== ribB (3,4-dihydroxy-2-butanone 4-phosphate synthase) in Proteus mirabilis [B4EW41] ==

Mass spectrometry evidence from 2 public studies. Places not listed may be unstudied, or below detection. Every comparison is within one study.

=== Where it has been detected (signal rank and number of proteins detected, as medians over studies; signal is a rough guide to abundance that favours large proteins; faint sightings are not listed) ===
biofilm (Proteus mirabilis with Escherichia coli with Enterococcus faecalis): rank 1200 of 5700 (1 study)
biofilm (Proteus mirabilis with Escherichia coli): rank 1200 of 5300 (1 study)
biofilm (Proteus mirabilis with Enterococcus faecalis): rank 1100 of 5000 (1 study)
cultured cells: rank 730 of 1700 (1 study)